**Trypanosoma brucei Tb927.10.11760 pumilio/PUF RNA binding protein 6**

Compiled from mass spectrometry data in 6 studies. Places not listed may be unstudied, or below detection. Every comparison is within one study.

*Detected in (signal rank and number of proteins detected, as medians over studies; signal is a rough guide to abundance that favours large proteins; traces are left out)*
• bloodstream form — #520 of 3900 (1 study)
• cultured cells — #760 of 3700 (4 studies, 380 to 1000)

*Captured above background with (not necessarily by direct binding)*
• PABP1-TurboID pull-down vs untagged wild-type control — streptavidin pull-downs of biotinylated proteins from Trypanosoma brucei bloodstream-form cells — quantified only in PABP1 bait (n=3)